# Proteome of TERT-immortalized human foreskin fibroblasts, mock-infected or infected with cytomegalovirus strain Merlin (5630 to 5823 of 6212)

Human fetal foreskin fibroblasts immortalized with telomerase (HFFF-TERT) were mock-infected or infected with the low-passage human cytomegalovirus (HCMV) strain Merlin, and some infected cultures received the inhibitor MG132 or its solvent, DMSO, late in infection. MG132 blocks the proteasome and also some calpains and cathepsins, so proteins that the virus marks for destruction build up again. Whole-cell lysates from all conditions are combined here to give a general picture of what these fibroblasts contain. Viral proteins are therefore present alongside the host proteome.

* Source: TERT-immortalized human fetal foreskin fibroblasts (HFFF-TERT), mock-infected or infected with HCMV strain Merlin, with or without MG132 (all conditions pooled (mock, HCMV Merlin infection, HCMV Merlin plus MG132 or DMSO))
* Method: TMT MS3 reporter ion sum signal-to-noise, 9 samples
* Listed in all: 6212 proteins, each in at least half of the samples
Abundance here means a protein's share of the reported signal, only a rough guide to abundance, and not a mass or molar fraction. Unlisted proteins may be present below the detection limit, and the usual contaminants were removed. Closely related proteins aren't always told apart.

5630. GSDMD [P57764] — 20 ppm
5631. KMT2C [Q8NEZ4] — 20 ppm
5632. DPP8 [Q6V1X1] — 20 ppm
5633. IFNGR1 [P15260] — 20 ppm
5634. NIT1 [Q86X76] — 20 ppm
5635. MIER3 [Q7Z3K6] — 20 ppm
5636. SUFU [Q9UMX1] — 20 ppm
5637. HABP2 [Q14520] — 20 ppm
5638. KIF20A [O95235] — 20 ppm
5639. FGFR1 [P11362] — 20 ppm
5640. NARF [Q9UHQ1] — 20 ppm
5641. FRY [Q5TBA9] — 20 ppm
5642. SLC36A4 [Q6YBV0] — 20 ppm
5643. UL145 [F5HF44] from Human cytomegalovirus — 20 ppm
5644. LTBP3 [Q9NS15] — 19 ppm
5645. MRPS18A [Q9NVS2] — 19 ppm
5646. UL130 [F5HCP3] from Human cytomegalovirus — 19 ppm
5647. TEPSIN [Q96N21] — 19 ppm
5648. HCFC2 [Q9Y5Z7] — 19 ppm
5649. RAB11FIP1 [Q6WKZ4] — 19 ppm
5650. PTPMT1 [Q8WUK0] — 19 ppm
5651. FRA10AC1 [Q70Z53] — 19 ppm
5652. DNAJC16 [Q9Y2G8] — 19 ppm
5653. AMFR [Q9UKV5] — 19 ppm
5654. SERGEF [Q9UGK8] — 19 ppm
5655. PAAT [Q9H8K7] — 19 ppm
5656. PRELID3B [Q9Y3B1] — 19 ppm
5657. EFHD1 [Q9BUP0] — 19 ppm
5658. ADAT1 [Q9BUB4] — 19 ppm
5659. NEDD4L [Q96PU5] — 19 ppm
5660. POLR2K [P53803] — 19 ppm
5661. MAFG [O15525] — 19 ppm
5662. KCMF1 [Q9P0J7] — 19 ppm
5663. NR2C1 [P13056] — 19 ppm
5664. TMEM200A [Q86VY9] — 19 ppm
5665. FARS2 [O95363] — 19 ppm
5666. FAM177A1 [Q8N128] — 19 ppm
5667. SNAI1 [O95863] — 19 ppm
5668. SDCCAG8 [Q86SQ7] — 19 ppm
5669. LZTS2 [Q9BRK4] — 19 ppm
5670. PPP3CC [P48454] — 19 ppm
5671. DHRSX [Q8N5I4] — 19 ppm
5672. RELL1 [Q8IUW5] — 19 ppm
5673. PTAR1 [Q7Z6K3] — 19 ppm
5674. PHAF1 [Q9BSU1] — 19 ppm
5675. ISYNA1 [Q9NPH2] — 19 ppm
5676. US8 [F5HB52] from Human cytomegalovirus — 19 ppm
5677. SIK1 [P57059] — 19 ppm
5678. ZSWIM8 [A7E2V4] — 19 ppm
5679. LOXL1 [Q08397] — 19 ppm
5680. LRRC8E [Q6NSJ5] — 19 ppm
5681. PAGR1 [Q9BTK6] — 19 ppm
5682. TOPBP1 [Q92547] — 19 ppm
5683. SCO2 [O43819] — 19 ppm
5684. CNNM3 [Q8NE01] — 19 ppm
5685. SERPINB2 [P05120] — 19 ppm
5686. RAB3D [O95716] — 19 ppm
5687. CHD6 [Q8TD26] — 19 ppm
5688. AGPAT5 [Q9NUQ2] — 19 ppm
5689. UBA52 [P62987] — 19 ppm
5690. PLEKHA1 [Q9HB21] — 19 ppm
5691. PNMA1 [Q8ND90] — 19 ppm
5692. ETV3 [P41162] — 19 ppm
5693. BRMS1 [Q9HCU9] — 19 ppm
5694. ELOF1 [P60002] — 19 ppm
5695. ATP5F1D [P30049] — 19 ppm
5696. IRAK3 [Q9Y616] — 19 ppm
5697. POLR2D [O15514] — 19 ppm
5698. NFKBIB [Q15653] — 18 ppm
5699. DKK3 [Q9UBP4] — 18 ppm
5700. XPO6 [Q96QU8] — 18 ppm
5701. NUF2 [Q9BZD4] — 18 ppm
5702. PPP1R15A [O75807] — 18 ppm
5703. PLEKHG2 [Q9H7P9] — 18 ppm
5704. FAM120C [Q9NX05] — 18 ppm
5705. NEO1 [Q92859] — 18 ppm
5706. DHX35 [Q9H5Z1] — 18 ppm
5707. SCUBE3 [Q8IX30] — 18 ppm
5708. GLI3 [P10071] — 18 ppm
5709. CREB3L1 [Q96BA8] — 18 ppm
5710. RNF10 [Q8N5U6] — 18 ppm
5711. CDT1 [Q9H211] — 18 ppm
5712. CCDC43 [Q96MW1] — 18 ppm
5713. CLIP3 [Q96DZ5] — 18 ppm
5714. RPAP1 [Q9BWH6] — 18 ppm
5715. KLHL7 [Q8IXQ5] — 18 ppm
5716. GORASP1 [Q9BQQ3] — 18 ppm
5717. AKR1C1 [Q04828] — 18 ppm
5718. PHLDA3 [Q9Y5J5] — 18 ppm
5719. GALC [P54803] — 18 ppm
5720. LYRM7 [Q5U5X0] — 18 ppm
5721. TGFBR1 [P36897] — 18 ppm
5722. BRSK1 [Q8TDC3] — 18 ppm
5723. PHF20 [Q9BVI0] — 18 ppm
5724. GSKIP [Q9P0R6] — 18 ppm
5725. ZCCHC10 [Q8TBK6] — 18 ppm
5726. ZFP36 [P26651] — 18 ppm
5727. NAGPA [Q9UK23] — 18 ppm
5728. UBE2J1 [Q9Y385] — 18 ppm
5729. SOWAHC [Q53LP3] — 18 ppm
5730. CYP2U1 [Q7Z449] — 18 ppm
5731. TUBGCP6 [Q96RT7] — 18 ppm
5732. DEF8 [Q6ZN54] — 18 ppm
5733. ELP3 [Q9H9T3] — 18 ppm
5734. EXOSC6 [Q5RKV6] — 18 ppm
5735. BAG5 [Q9UL15] — 18 ppm
5736. C2orf76 [Q3KRA6] — 18 ppm
5737. KCTD15 [Q96SI1] — 18 ppm
5738. PIGO [Q8TEQ8] — 18 ppm
5739. TRIM11 [Q96F44] — 18 ppm
5740. ZFP36L1 [Q07352] — 18 ppm
5741. RPP25L [Q8N5L8] — 18 ppm
5742. UBAP1 [Q9NZ09] — 18 ppm
5743. GUK1 [Q16774] — 18 ppm
5744. HOOK2 [Q96ED9] — 18 ppm
5745. ALPK2 [Q86TB3] — 18 ppm
5746. TNFRSF12A [Q9NP84] — 18 ppm
5747. SNX30 [Q5VWJ9] — 18 ppm
5748. LHPP [Q9H008] — 18 ppm
5749. PHKG2 [P15735] — 17 ppm
5750. KLHL22 [Q53GT1] — 17 ppm
5751. AMIGO2 [Q86SJ2] — 17 ppm
5752. POLRMT [O00411] — 17 ppm
5753. FAM20B [O75063] — 17 ppm
5754. CLSTN1 [O94985] — 17 ppm
5755. ZFYVE26 [Q68DK2] — 17 ppm
5756. OXNAD1 [Q96HP4] — 17 ppm
5757. TOP3A [Q13472] — 17 ppm
5758. GON7 [Q9BXV9] — 17 ppm
5759. TBP [P20226] — 17 ppm
5760. SIPA1L3 [O60292] — 17 ppm
5761. TNIP2 [Q8NFZ5] — 17 ppm
5762. MIEN1 [Q9BRT3] — 17 ppm
5763. CIAO3 [Q9H6Q4] — 17 ppm
5764. KANSL1 [Q7Z3B3] — 17 ppm
5765. GLTP [Q9NZD2] — 17 ppm
5766. SETD7 [Q8WTS6] — 17 ppm
5767. DONSON [Q9NYP3] — 17 ppm
5768. BCL2L12 [Q9HB09] — 17 ppm
5769. CD274 [Q9NZQ7] — 17 ppm
5770. CCDC137 [Q6PK04] — 17 ppm
5771. RIC8B [Q9NVN3] — 17 ppm
5772. LYRM4 [Q9HD34] — 17 ppm
5773. HDHD3 [Q9BSH5] — 17 ppm
5774. TTI1 [O43156] — 17 ppm
5775. POLE3 [Q9NRF9] — 17 ppm
5776. RIOK3 [O14730] — 17 ppm
5777. PRRX2 [Q99811] — 17 ppm
5778. IL17RA [Q96F46] — 17 ppm
5779. DENND2B [P78524] — 17 ppm
5780. TPST1 [O60507] — 17 ppm
5781. CHKB [Q9Y259] — 17 ppm
5782. ZFAND2A [Q8N6M9] — 17 ppm
5783. PKP4 [Q99569] — 17 ppm
5784. FBXO7 [Q9Y3I1] — 17 ppm
5785. FSD1 [Q9BTV5] — 17 ppm
5786. PMAIP1 [Q13794] — 17 ppm
5787. UL76 [Q6SW66] from Human cytomegalovirus — 17 ppm
5788. BLOC1S2 [Q6QNY1] — 17 ppm
5789. BTD [P43251] — 17 ppm
5790. MFAP2 [P55001] — 17 ppm
5791. RPAIN [Q86UA6] — 17 ppm
5792. ZNF462 [Q96JM2] — 17 ppm
5793. TRIM27 [P14373] — 17 ppm
5794. VMA12 [Q8N511] — 17 ppm
5795. SCARF2 [Q96GP6] — 17 ppm
5796. IFT140 [Q96RY7] — 17 ppm
5797. CHURC1 [Q8WUH1] — 17 ppm
5798. UL37 [Q6SW94] from Human cytomegalovirus — 16 ppm
5799. SKAP2 [O75563] — 16 ppm
5800. CDC34 [P49427] — 16 ppm
5801. MED30 [Q96HR3] — 16 ppm
5802. CELF2 [O95319] — 16 ppm
5803. CDS2 [O95674] — 16 ppm
5804. ASPM [Q8IZT6] — 16 ppm
5805. ANKS1A [Q92625] — 16 ppm
5806. KCTD2 [Q14681] — 16 ppm
5807. CTPS2 [Q9NRF8] — 16 ppm
5808. ARIH2 [O95376] — 16 ppm
5809. GTSE1 [Q9NYZ3] — 16 ppm
5810. ADGRG1 [Q9Y653] — 16 ppm
5811. KNSTRN [Q9Y448] — 16 ppm
5812. TIMM8A [O60220] — 16 ppm
5813. C5orf24 [Q7Z6I8] — 16 ppm
5814. APBA2 [Q99767] — 16 ppm
5815. SHROOM1 [Q2M3G4] — 16 ppm
5816. BTBD10 [Q9BSF8] — 16 ppm
5817. GAN [Q9H2C0] — 16 ppm
5818. GGA1 [Q9UJY5] — 16 ppm
5819. KLF2 [Q9Y5W3] — 16 ppm
5820. COL5A3 [P25940] — 16 ppm
5821. MSANTD4 [Q8NCY6] — 16 ppm
5822. MYSM1 [Q5VVJ2] — 16 ppm
5823. ZNF277 [Q9NRM2] — 16 ppm